**Large-conductance mechanosensitive channel (mscL), Pseudomonas aeruginosa [Q9HVH7]**

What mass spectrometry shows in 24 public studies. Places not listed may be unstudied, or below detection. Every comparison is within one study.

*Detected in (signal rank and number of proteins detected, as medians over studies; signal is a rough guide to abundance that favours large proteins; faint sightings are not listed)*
- cultured cells: #560 of 2600 (17 studies, middle half 350 to 710)
- intracellular in epithelial cells (Pseudomonas aeruginosa with Homo sapiens): #770 of 4200 (1 study)
- cultured cells (Pseudomonas aeruginosa with Pseudomonas phage phiKZ): #710 of 3000 (2 studies, 380 to 1000)
- cultured cells (Pseudomonas aeruginosa with Pseudomonas phage WCHPA-P1): #930 of 3400 (1 study)
- pellicle biofilm: #820 of 1800 (1 study)

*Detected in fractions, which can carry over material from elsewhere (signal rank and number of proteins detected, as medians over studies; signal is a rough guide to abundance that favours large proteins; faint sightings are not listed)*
- cultured cells, membranes: #110 of 3600 (1 study)
- cultured cells, extracellular vesicles: #310 of 1200 (1 study)

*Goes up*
- carbenicillin (4 h) vs untreated 4 h control [Pseudomonas aeruginosa clinical isolate LESB58 grown in cation-adjusted Mueller-Hinton broth]: 2.5-fold (n=4)

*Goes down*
- hydrogen peroxide (2 h) vs untreated 2 h control [Pseudomonas aeruginosa clinical isolate LESB58 grown in cation-adjusted Mueller-Hinton broth]: 1.6-fold (n=4)
- oxaborole-resistant mutant 5 vs wild type [Pseudomonas aeruginosa cultured in LB medium to early stationary phase]: 2.5-fold (n=4)
- oxaborole-resistant mutant 7 vs wild type [Pseudomonas aeruginosa cultured in LB medium to early stationary phase]: 2.1-fold (n=4)
- oxaborole-resistant mutant 10 vs wild type [Pseudomonas aeruginosa cultured in LB medium to early stationary phase]: 4.3-fold (n=4)
- oxaborole-resistant mutant 11 vs wild type [Pseudomonas aeruginosa cultured in LB medium to early stationary phase]: 4.9-fold (n=4)
- nutrient-replete growth vs 48 h nitrogen starvation [Pseudomonas aeruginosa UCBPP-PA14 cells in MOPS minimal medium]: 5.1-fold (n=4)
- 3 h vs 1 h of growth [Pseudomonas aeruginosa PA14 liquid cultures]: 3.5-fold (n=4)
- 10 µM D3 vs DMSO [Pseudomonas aeruginosa PAO1 cells]: 1.9-fold (n=4)

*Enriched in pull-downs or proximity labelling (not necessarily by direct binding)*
- 100 µM D3 probe enrichment vs DMSO [streptavidin enrichments of D3 probe-labelled proteins from Pseudomonas aeruginosa PAO1 cells]: 2.1-fold (n=4)